Title: PBANKA_0811000 small nuclear ribonucleoprotein Sm D3, putative, Plasmodium berghei

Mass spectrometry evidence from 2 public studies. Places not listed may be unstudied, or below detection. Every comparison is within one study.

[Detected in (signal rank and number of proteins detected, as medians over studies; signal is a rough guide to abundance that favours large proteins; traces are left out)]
  zygotes  rank 760 of 1200 (1 study)

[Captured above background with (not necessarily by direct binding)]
  anti-RFP pull-downs from Plasmodium berghei ANKA gametocytes | mCherry-PP1c pull-down vs wild-type control pull-down | 2.8x (n=5)
  anti-RFP pull-downs from Plasmodium berghei ANKA schizonts | mCherry-PP1c pull-down vs wild-type control pull-down | 5x (n=5)